## dak1 – Dihydroxyacetone kinase 1 in Schizosaccharomyces pombe

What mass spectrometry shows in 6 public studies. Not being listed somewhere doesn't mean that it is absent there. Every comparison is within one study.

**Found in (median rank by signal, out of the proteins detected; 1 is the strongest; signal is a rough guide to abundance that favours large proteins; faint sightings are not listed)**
• cultured cells	no. 270 of 1800 (4 studies, 98 to 340)

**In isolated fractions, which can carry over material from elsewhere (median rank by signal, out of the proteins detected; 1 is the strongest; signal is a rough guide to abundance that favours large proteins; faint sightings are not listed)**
• cultured cells, culture medium	no. 680 of 2800 (1 study)

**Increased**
• fission yeast p41-nmt1:slp1 cells grown in EMM | thiamine (4 h, slp1 repression) vs 0 h | 1.6-fold (n=4)
• fission yeast p41-nmt1:slp1 cells grown in EMM | thiamine (5 h, slp1 repression) vs 0 h | 1.8-fold (n=4)
• fission yeast p41-nmt1:slp1 cells grown in EMM | thiamine (6 h, slp1 repression) vs 0 h | 1.9-fold (n=4)
• Schizosaccharomyces pombe whole-cell lysates | phosphate-free medium for 4 h vs before starvation | 1.8-fold
• Schizosaccharomyces pombe whole-cell lysates | phosphate-free medium for 8 h vs before starvation | 3.3-fold
• Schizosaccharomyces pombe whole-cell lysates | phosphate-free medium for 12 h vs before starvation | 4-fold
• Schizosaccharomyces pombe whole-cell lysates | phosphate-free medium for 24 h vs before starvation | 6.5-fold
• culture medium of Schizosaccharomyces pombe cells grown in defined synthetic medium for 12 h | phosphate starvation for 12 h vs phosphate-replete medium | 6.6-fold (n=3)